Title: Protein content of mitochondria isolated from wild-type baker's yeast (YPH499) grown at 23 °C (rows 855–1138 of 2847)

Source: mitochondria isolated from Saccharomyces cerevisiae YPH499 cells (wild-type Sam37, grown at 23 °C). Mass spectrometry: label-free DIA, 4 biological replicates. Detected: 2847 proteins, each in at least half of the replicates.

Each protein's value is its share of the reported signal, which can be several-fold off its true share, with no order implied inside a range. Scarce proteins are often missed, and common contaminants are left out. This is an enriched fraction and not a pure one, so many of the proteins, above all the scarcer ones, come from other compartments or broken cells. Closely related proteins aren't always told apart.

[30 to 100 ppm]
symbol,description,annotated in
ACC1,Acetyl-CoA carboxylase,cytoplasm and endoplasmic reticulum
ADE13,Adenylosuccinate lyase,
ADP1,Probable ATP-dependent permease,endoplasmic reticulum
AEP3,ATPase expression protein 3,mitochondrion
AHP1,Peroxiredoxin AHP1,cytoplasm
AI1,Putative COX1/OXI3 intron 1 protein,mitochondrion
AIM11,Altered inheritance of mitochondria protein 11,membrane
AIM14,Probable metalloreductase AIM14,membrane
AIM22,Putative lipoate-protein ligase A,
AIM25,Altered inheritance rate of mitochondria protein 25,mitochondrion
AIM34,"Altered inheritance of mitochondria protein 34, mitochondrial",mitochondrion
AIM39,"Altered inheritance of mitochondria protein 39, mitochondrial",mitochondrion
AIM6,Altered inheritance of mitochondria protein 6,
ALA1,"Alanine--tRNA ligase, mitochondrial",cytoplasm and mitochondrion
ALG1,Chitobiosyldiphosphodolichol beta-mannosyltransferase,endoplasmic reticulum
AMS1,Alpha-mannosidase,vacuole
ANR2,Uncharacterized protein ANR2,lipid droplet
APE4,Aspartyl aminopeptidase 4,cytoplasm and vacuole
AQY3,Aquaglycerol porin AQY3,cell membrane
ARA1,D-arabinose dehydrogenase [NAD(P)+] heavy chain,cytoplasm
ARF3,ADP-ribosylation factor 3,Golgi
ARG1,Argininosuccinate synthase,cytoplasm
ARG2,"Amino-acid acetyltransferase, mitochondrial",mitochondrion
ARO4,"Phospho-2-dehydro-3-deoxyheptonate aldolase, tyrosine-inhibited",
ASN2,Asparagine synthetase [glutamine-hydrolyzing] 2,
AST1,Protein AST1,cell membrane and membrane raft
ATG8,Autophagy-related protein 8,cytoplasmic vesicle and cvt vesicle membrane
BAT2,"Branched-chain-amino-acid aminotransferase, cytosolic",cytoplasm
BDH1,"(R,R)-butanediol dehydrogenase",cytoplasm
BGL2,"Glucan 1,3-beta-glucosidase",secreted and cell wall
BMH2/BMH1,Protein BMH2,cytoplasm and nucleus
BNI1,Protein BNI1,cell membrane and cell projection
BOL3,BolA-like protein 3,mitochondrion
BUD7,Bud site selection protein 7,Golgi
CAJ1,Protein CAJ1,
CCC1,Protein CCC1,Golgi and vacuole
CCE1,"Cruciform cutting endonuclease 1, mitochondrial",mitochondrion
CDC12,Cell division control protein 12,membrane and bud neck
CDC25,Cell division control protein 25,membrane
CHO2,Phosphatidylethanolamine N-methyltransferase,endoplasmic reticulum
CLC1,Clathrin light chain,cytoplasmic vesicle membrane and membrane
CMC2,COX assembly mitochondrial protein 2,mitochondrion
COA1,Cytochrome c oxidase assembly factor 1,mitochondrion
COX14,Cytochrome c oxidase assembly protein COX14,mitochondrion
COX23,"Cytochrome c oxidase-assembly factor COX23, mitochondrial",cytoplasm and mitochondrion
CPT1,Cholinephosphotransferase 1,microsome membrane and endoplasmic reticulum
CRC1,Mitochondrial carnitine carrier,mitochondrion
CSC1,Calcium permeable stress-gated cation channel 1,membrane
CUE4,CUE domain-containing protein CUE4,cytoplasm and endoplasmic reticulum
CYC2,Cytochrome c mitochondrial import factor CYC2,mitochondrion
CYS4,Cystathionine beta-synthase,
DED1,ATP-dependent RNA helicase DED1,cytoplasm
DIP2,U3 small nucleolar RNA-associated protein 12,nucleus and nucleolus
ECM14,Inactive metallocarboxypeptidase ECM14,vacuole and secreted
ELO1,Fatty acid elongase 1,endoplasmic reticulum
ELO2,Fatty acid elongase 2,endoplasmic reticulum
ELO3,Fatty acid elongase 3,endoplasmic reticulum
EMC1,ER membrane protein complex subunit 1,endoplasmic reticulum
EMI1,Early meiotic induction protein 1,
ENA1,Sodium/potassium exporting P-type ATPase 1,cell membrane
ERG3,Delta(7)-sterol 5(6)-desaturase ERG3,endoplasmic reticulum
ERG4,Delta(24(24(1)))-sterol reductase ERG4,endoplasmic reticulum
ERP3,Protein ERP3,endoplasmic reticulum
FAS2,Fatty acid synthase subunit alpha,
FAU1,5-formyltetrahydrofolate cyclo-ligase,mitochondrion
FKS1,"1,3-beta-glucan synthase component FKS1",mitochondrion and cell membrane
FMP23,"Protein FMP23, mitochondrial",mitochondrion
FMP30,"N-acyl-phosphatidylethanolamine-hydrolyzing phospholipase D, mitochondrial",mitochondrion
FOL1,Folic acid synthesis protein FOL1,mitochondrion
FPR4,FK506-binding protein 4,nucleus
FRE7,Ferric/cupric reductase transmembrane component 7,cell membrane
FTR1,Plasma membrane iron permease,membrane
FUN14,Protein FUN14,membrane
GAA1,GPI transamidase component GAA1,endoplasmic reticulum
GIP4,GLC7-interacting protein 4,cytoplasm
GLE2,mRNA export factor GLE2,nucleus and nuclear pore complex
GNP1,High-affinity glutamine permease,mitochondrion
GOR1,Glyoxylate reductase 1,cytoplasm and nucleus
GPA1,Guanine nucleotide-binding protein alpha-1 subunit,cell membrane and endosome membrane
GPD2,"Glycerol-3-phosphate dehydrogenase [NAD(+)] 2, mitochondrial",cytoplasm and mitochondrion
GPI13,GPI ethanolamine phosphate transferase 3,endoplasmic reticulum
GPP2/GPP1,Glycerol-1-phosphate phosphohydrolase 2,cytoplasm and nucleus
GSC2/FKS1,"1,3-beta-glucan synthase component GSC2",membrane
GTB1,Glucosidase 2 subunit beta,endoplasmic reticulum
GUK1,Guanylate kinase,
GUT1,Glycerol kinase,
GVP36,Protein GVP36,Golgi
HER2,"Glutamyl-tRNA(Gln) amidotransferase subunit A, mitochondrial",mitochondrion
HHO1,Histone H1,nucleus and chromosome
HOM2,Aspartate-semialdehyde dehydrogenase,cytoplasm and cytosol
HOM6,Homoserine dehydrogenase,
HSP104,Heat shock protein 104,cytoplasm and nucleus
HSP12,12 kDa heat shock protein,
HSP42,Heat shock protein 42,
HTS1,"Histidine--tRNA ligase, mitochondrial",cytoplasm and mitochondrion
HYP2,Eukaryotic translation initiation factor 5A-1,cytoplasm
IKS1,Probable serine/threonine-protein kinase IKS1,
IML2,Inclusion body clearance protein IML2,cytoplasm and nucleus
IPP1,Inorganic pyrophosphatase,cytoplasm
IRC19,Increased recombination centers protein 19,
ISA1,Iron-sulfur assembly protein 1,mitochondrion
ISW1,ISWI chromatin-remodeling complex ATPase ISW1,nucleus
LCB3,Dihydrosphingosine 1-phosphate phosphatase LCB3,endoplasmic reticulum
LCL2,Long chronological lifespan protein 2,
LEM3,Phospholipid-transporting ATPase accessory subunit LEM3,cell membrane
LEU1,3-isopropylmalate dehydratase,
LEU5,Mitochondrial carrier protein LEU5,mitochondrion
LIP1,Ceramide synthase subunit LIP1,endoplasmic reticulum
LRO1,Phospholipid:diacylglycerol acyltransferase,endoplasmic reticulum and nucleus
MBF1,Multiprotein-bridging factor 1,cytoplasm and nucleus
MCP2,ABC1 family protein MCP2,mitochondrion
MDG1,Signal transduction protein MDG1,cell membrane
MDH2,"Malate dehydrogenase, cytoplasmic",cytoplasm
MEH1,Protein MEH1,vacuole
MET17,Homocysteine/cysteine synthase,cytoplasm
MET6,5-methyltetrahydropteroyltriglutamate--homocysteine methyltransferase,
MET7,Folylpolyglutamate synthase,mitochondrion and cytoplasm
MGR3,Mitochondrial inner membrane i-AAA protease supercomplex subunit MGR3,mitochondrion
MHO1,MEMO1 family protein MHO1,cytoplasm and nucleus
MIP1,DNA polymerase gamma,mitochondrion
MMM1,Maintenance of mitochondrial morphology protein 1,endoplasmic reticulum
MMT1,Mitochondrial metal transporter 1,mitochondrion
MNN11,"Probable alpha-1,6-mannosyltransferase MNN11",Golgi
MNN2,"Alpha-1,2-mannosyltransferase MNN2",Golgi
MNN5,"Alpha-1,2-mannosyltransferase MNN5",Golgi
MNR2,Manganese resistance protein MNR2,membrane
MPD1,Protein disulfide-isomerase MPD1,endoplasmic reticulum
MRX12,MIOREX complex component 12,mitochondrion
MRX6,MIOREX complex component 6,mitochondrion
MSC1,Meiotic sister chromatid recombination protein 1,
MSK1,"Lysine--tRNA ligase, mitochondrial",mitochondrion
MSS1,"tRNA modification GTPase MSS1, mitochondrial",mitochondrion
MSS2,"Protein MSS2, mitochondrial",mitochondrion
MTG1,Mitochondrial GTPase 1,mitochondrion
MTM1,Mitochondrial carrier protein MTM1,mitochondrion
NAB6,RNA-binding protein NAB6,cytoplasm
NGL1,RNA exonuclease NGL1,mitochondrion
NHP6B,Non-histone chromosomal protein 6B,nucleus and chromosome
NIF3,NGG1-interacting factor 3,mitochondrion
NSP1,Nucleoporin NSP1,nucleus and nuclear pore complex
NTA1,Protein N-terminal amidase,
NTE1,Lysophospholipase NTE1,endoplasmic reticulum and lipid droplet
NUP100,Nucleoporin NUP100/NSP100,nucleus and nuclear pore complex
NUP157,Nucleoporin NUP157,nucleus and nuclear pore complex
NUP159,Nucleoporin NUP159,nucleus and nuclear pore complex
NUP170,Nucleoporin NUP170,nucleus and nuclear pore complex
NUP49,Nucleoporin NUP49/NSP49,nucleus and nuclear pore complex
NVJ2,Nucleus-vacuole junction protein 2,endoplasmic reticulum and nucleus
NYV1,Vacuolar v-SNARE NYV1,vacuole
OAR1,3-oxoacyl-[acyl-carrier-protein] reductase,mitochondrion
ORC6,Origin recognition complex subunit 6,nucleus
OSH2,Oxysterol-binding protein homolog 2,cell membrane and endoplasmic reticulum
OST2,Dolichyl-diphosphooligosaccharide--protein glycosyltransferase subunit OST2,endoplasmic reticulum
OYE2,NADPH dehydrogenase 2,cytoplasm and nucleus
PAB1,"Polyadenylate-binding protein, cytoplasmic and nuclear",cytoplasm and nucleus
PAR32,Protein PAR32,cytoplasm
PBI2,Cytosolic inhibitor of vacuolar proteinase B (PRB1),
PBN1,Protein PBN1,endoplasmic reticulum
PBR1,Uncharacterized oxidoreductase YNL181W,endoplasmic reticulum
PCP1,"Rhomboid protein 1, mitochondrial",mitochondrion
PDX3,Pyridoxamine 5'-phosphate oxidase,mitochondrion
PET100,"Protein PET100, mitochondrial",mitochondrion
PET117,"Protein PET117, mitochondrial",mitochondrion
PET54,Protein PET54,mitochondrion
PEX30,Peroxisomal membrane protein PEX30,peroxisome
PFY1,Profilin,cytoplasm and cytoskeleton
PHO86,Inorganic phosphate transporter PHO86,membrane
PHO88,SRP-independent targeting protein 3,endoplasmic reticulum and mitochondrion
PKP2,"[Pyruvate dehydrogenase (acetyl-transferring)] kinase 2, mitochondrial",mitochondrion
PMR1,Calcium-transporting ATPase 1,Golgi
POM152,Nucleoporin POM152,nucleus and nuclear pore complex
POR2,Non-selective voltage-gated ion channel 2,mitochondrion
POX1,Acyl-coenzyme A oxidase,peroxisome
PRB1,Cerevisin,vacuole
PRD1,Saccharolysin,cytoplasm
PTC6,"[Pyruvate dehydrogenase [acetyl-transferring]]-phosphatase 2, mitochondrial",mitochondrion
PTH1,Peptidyl-tRNA hydrolase,mitochondrion
PXP2,Peroxisomal protein 2,peroxisome and cytoplasm
RHO5,GTP-binding protein RHO5,membrane and mitochondrion
RNR4,Ribonucleoside-diphosphate reductase small chain 2,nucleus
ROM2,RHO1 GDP-GTP exchange protein 2,
ROT2,Glucosidase 2 subunit alpha,endoplasmic reticulum
RPL17A,Large ribosomal subunit protein uL22A,cytoplasm
RPL24B,Large ribosomal subunit protein eL24B,cytoplasm
RPL27A,Large ribosomal subunit protein eL27A,cytoplasm
RPL33B/RPL33A,Large ribosomal subunit protein eL33B,cytoplasm
RPL42A,Ribosomal 60S subunit protein L42B,
RPL43A,Ribosomal 60S subunit protein L43B,
RPL6A,Large ribosomal subunit protein eL6A,cytoplasm
RPL6B,Large ribosomal subunit protein eL6B,cytoplasm
RPL8B,Large ribosomal subunit protein eL8B,cytoplasm
RPM2,"Ribonuclease P protein component, mitochondrial",mitochondrion
RPO41,"DNA-directed RNA polymerase, mitochondrial",mitochondrion
RPS15,Small ribosomal subunit protein uS19,cytoplasm
RPS1A/RPS1B,Small ribosomal subunit protein eS1A,cytoplasm
RPS21B/RPS21A,Small ribosomal subunit protein eS21B,cytoplasm
RPS22A/RPS22B,Small ribosomal subunit protein uS8A,cytoplasm
RPS28B/RPS28A,Small ribosomal subunit protein eS28B,cytoplasm
RPS3,Small ribosomal subunit protein uS3,cytoplasm
RPS30A,Protein component of the small (40S) ribosomal subunit,
RRG8,"Required for respiratory growth protein 8, mitochondrial",mitochondrion
RRG9,"Required for respiratory growth protein 9, mitochondrial",mitochondrion
RSN1,Uncharacterized protein RSN1,membrane
RSP5,E3 ubiquitin-protein ligase RSP5,cytoplasm and nucleus
RTN2,Reticulon-like protein 2,endoplasmic reticulum
RVB2,RuvB-like protein 2,nucleus and nucleoplasm
RVS161,Reduced viability upon starvation protein 161,cytoplasm and cytoskeleton
RVS167,Reduced viability upon starvation protein 167,cytoplasm and cytoskeleton
SAH1,Adenosylhomocysteinase,
SAM37,Sorting assembly machinery 37 kDa subunit,mitochondrion
SAR1,Small COPII coat GTPase SAR1,cytoplasmic vesicle and copii-coated vesicle membrane
SBP1,Single-stranded nucleic acid-binding protein,cytoplasm and nucleus
SCJ1,DnaJ-related protein SCJ1,endoplasmic reticulum
SCS2,Vesicle-associated membrane protein-associated protein SCS2,endoplasmic reticulum and nucleus
SEC11,Signal peptidase complex catalytic subunit SEC11,endoplasmic reticulum
SEC18,Vesicular-fusion protein SEC18,cytoplasm
SEC62,Translocation protein SEC62,endoplasmic reticulum
SEC66,Translocation protein SEC66,endoplasmic reticulum
SGT2,Small glutamine-rich tetratricopeptide repeat-containing protein 2,cytoplasm
SIT1,Siderophore iron transporter 1,endosome membrane
SLA1,Actin cytoskeleton-regulatory complex protein SLA1,nucleus and cell membrane
SLS1,"Sigma-like sequence protein 1, mitochondrial",mitochondrion
SMM1,tRNA-dihydrouridine(20) synthase [NAD(P)+],cytoplasm and nucleus
SNF7,Vacuolar-sorting protein SNF7,cytoplasm and endosome membrane
SNG1,Nitrosoguanidine resistance protein SNG1,membrane
SNU13,13 kDa ribonucleoprotein-associated protein,nucleus and nucleolus
SNX3,Sorting nexin-3,cytoplasm and Golgi
SPC1,Signal peptidase complex subunit 1,endoplasmic reticulum
SPS19,"Peroxisomal 2,4-dienoyl-CoA reductase SPS19 [(3E)-enoyl-CoA-producing]",peroxisome
SRC1,Inner nuclear membrane protein SRC1,nucleus
SRP102,Signal recognition particle receptor subunit beta,endoplasmic reticulum
SSO2,Protein SSO2,membrane
SSP120,Protein SSP120,
STE23,A-factor-processing enzyme,membrane
STL1,Sugar transporter STL1,membrane
STT4,Phosphatidylinositol 4-kinase STT4,
SUA5,Threonylcarbamoyl-AMP synthase,cytoplasm and nucleus
SUB2,ATP-dependent RNA helicase SUB2,nucleus
SUI1,Eukaryotic translation initiation factor eIF-1,
SUR7,Protein SUR7,cell membrane
SWH1,Oxysterol-binding protein homolog 1,Golgi and nucleus
SYP1,Suppressor of yeast profilin deletion,bud neck
TCB2,Tricalbin-2,cell membrane and endoplasmic reticulum
TCO89,Target of rapamycin complex 1 subunit TCO89,cell membrane and vacuole
TFC7,Transcription factor tau 55 kDa subunit,nucleus
TIM17,Mitochondrial import inner membrane translocase subunit TIM17,mitochondrion
TMA19,Translationally-controlled tumor protein homolog,cytoplasm and cytoskeleton
TPC1,Mitochondrial thiamine pyrophosphate carrier 1,mitochondrion
TRR1,Thioredoxin reductase 1,cytoplasm and mitochondrion
TRR2,"Thioredoxin reductase 2, mitochondrial",mitochondrion
TSA1,Peroxiredoxin TSA1,cytoplasm
TSC3,Serine palmitoyltransferase-regulating protein TSC3,endoplasmic reticulum
TUB2,Tubulin beta chain,cytoplasm and cytoskeleton
UBC6,Ubiquitin-conjugating enzyme E2 6,endoplasmic reticulum
UBP1,Ubiquitin carboxyl-terminal hydrolase 1,
UBX2,UBX domain-containing protein 2,endoplasmic reticulum
UPS3,"Protein UPS3, mitochondrial",mitochondrion
URN1,Pre-mRNA-splicing factor URN1,nucleus
UTH1,Probable secreted beta-glucosidase UTH1,mitochondrion and secreted
VAN1,Mannan polymerase I complex VAN1 subunit,endoplasmic reticulum and Golgi
VTC2,Vacuolar transporter chaperone complex subunit 2,vacuole and cytoplasm
VTC5,Vacuole transporter chaperone complex subunit 5,vacuole
YBR056W,Uncharacterized glycosyl hydrolase YBR056W,mitochondrion
YBR241C,Probable metabolite transport protein YBR241C,vacuole
YCK3,Casein kinase I homolog 3,cell membrane and nucleus
YDL124W,NADPH-dependent alpha-keto amide reductase,cytoplasm and nucleus
YDL183C,Uncharacterized protein YDL183C,
YDR262W,FAS1 domain-containing protein YDR262W,vacuole
YEF3,Elongation factor 3A,cytoplasm and cytosol
YGR054W,Eukaryotic translation initiation factor 2A,
YIL077C,PUP1 protein homolog,mitochondrion
YJU3,Monoglyceride lipase,lipid droplet and cytoplasm
YLF2,Obg-like ATPase homolog,mitochondrion
YLR118C,Acyl-protein thioesterase 1,cytoplasm and nucleus
YML131W,Uncharacterized membrane protein YML131W,membrane
YMR160W,Uncharacterized protein YMR160W,
YMR315W,Uncharacterized protein YMR315W,
YNL115C,Uncharacterized vacuolar membrane protein YNL115C,vacuole
YNL194C,Uncharacterized plasma membrane protein YNL194C,cell membrane
YOP1,Protein YOP1,endoplasmic reticulum and Golgi
YOR022C,"Probable phospholipase YOR022C, mitochondrial",mitochondrion
YOR385W,Uncharacterized protein YOR385W,cytoplasm
YPT52,GTP-binding protein YPT52,cell membrane and endoplasmic reticulum
YRA1,RNA annealing protein YRA1,nucleus